== Mus musculus Rnf135 E3 ubiquitin-protein ligase RNF135 ==

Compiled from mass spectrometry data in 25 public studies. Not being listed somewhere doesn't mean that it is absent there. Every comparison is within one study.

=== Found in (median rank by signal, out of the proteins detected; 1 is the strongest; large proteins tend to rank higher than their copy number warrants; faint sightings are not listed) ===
* Hepa 1-6 cells: #4100 of 7800 (1 study)
* microglia: #4300 of 7400 (1 study)
* spinal cord macrophages: #4600 of 8400 (1 study)
* visceral adipose tissue: #4800 of 8700 (1 study)
* subcutaneous adipose tissue: #5100 of 8700 (1 study)
* glomerulus: #4800 of 7400 (2 studies, 4400 to 5200)
* bone marrow-derived macrophages: #4600 of 6600 (2 studies, 3500 to 5600)
* liver: #5200 of 8300 (6 studies, 4300 to 5500)
* brown adipose tissue: #5500 of 7900 (1 study)

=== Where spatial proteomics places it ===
* cytoplasm: liver

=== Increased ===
* LPS and IL-4 (24 h) vs naive — CD19+ B cells sorted from lymph nodes of adult C57BL/6 mice — 2.6× (n=3)
* LPS (10 ng/ml, 24 h) vs untreated — bone marrow-derived macrophages differentiated in vitro with M-CSF from C57BL/6J mice — 2× (n=4)
* Dot1l knockout vs wild type — mouse CD8 T cells activated and expanded in culture for 8 days — 2× (n=4)
* hepatocyte-specific Atg7 knockout vs control — cytoplasmic fraction of livers from 3-month-old C57BL/6 mice — 3.9×
* hepatocyte Atg7 knockout with p62 S351A vs control — cytoplasmic fraction of livers from 3-month-old C57BL/6 mice — 2.6×
* C26 tumour-bearing cachexia vs PBS control, both vehicle-treated — liver of adult male CD2F1 mice — 1.7× (n=4)
* poly(I:C) (10 µg/ml, 24 h) vs untrained — macrophages differentiated in culture from mouse Hoxb8 progenitors with M-CSF — 2.2× (n=4)
* Psmb7 knockout vs ROSA control knockout, untreated — RAW264.7-Dox-Cas9 mouse macrophage cells with Cas9 induced by doxycycline — 2.1× (n=3)
* LPS vs untreated, in ROSA control knockout cells — RAW264.7-Dox-Cas9 mouse macrophage cells with Cas9 induced by doxycycline — 1.9× (n=3)

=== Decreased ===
* TLR9 ligand added vs none, in wild-type B cells stimulated with anti-IgM and anti-CD40 — splenic CD23+ B cells from mice, purified and stimulated in vitro — 1.3× (n=4)
* liver-specific Lonp1 knockout vs wild type — liver of mice — 1.8× (n=3)
* p62 T352A knock-in vs p62 wild type, both with hepatocyte Atg7 knockout — cytoplasmic fraction of livers from 3-month-old C57BL/6 mice — 2.7×
* IL-4 and IL-33 vs untreated — cultured primary mouse mast cells — 1.6× (n=4)
* IgE, IL-4 and IL-33 vs untreated — cultured primary mouse mast cells — 1.6× (n=4)

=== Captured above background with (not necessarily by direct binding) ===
* astrocyte TurboID pull-down vs tdTomato control pull-down, both PBS-injected — streptavidin pull-downs of biotinylated proteins from cortex of adult mice with astrocyte-specific AAV expression — quantified only in TurboID PBS (n=3)